Title: Pyroglutamylvaline

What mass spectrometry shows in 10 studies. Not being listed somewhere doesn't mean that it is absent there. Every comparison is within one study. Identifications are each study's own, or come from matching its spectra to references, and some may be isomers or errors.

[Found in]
- skeletal muscle (Bos taurus); 1 study
- scalp (Homo sapiens); 1 study
- blood serum (Homo sapiens); 1 study
- feces (Homo sapiens); 1 study
- proximal small intestine contents (Mus musculus); 1 study
- mid small intestine contents (Mus musculus); 1 study
- rumen fluid (Ovis aries); 1 study
- cultured cells (Penicillium expansum); 1 study
- fruit (Phoenix dactylifera); 1 study
- cultured cells (Pseudomonas aeruginosa); 1 study

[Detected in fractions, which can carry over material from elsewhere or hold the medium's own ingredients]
- culture medium (Mesorhizobium sp.); 1 study

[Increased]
- amoxicillin vs vehicle [luminal contents of the cecum of C57BL/6 mice]: 34× (n=6)
- amoxicillin vs vehicle [luminal contents of the colon of C57BL/6 mice]: 26× (n=5)
- amoxicillin vs vehicle [luminal contents of the distal small intestine of C57BL/6 mice]: 52× (n=6)
- amoxicillin vs vehicle [luminal contents of the mid small intestine of C57BL/6 mice]: 14× (n=6)
- amoxicillin vs vehicle [luminal contents of the stomach of C57BL/6 mice]: 6.1× (n=6)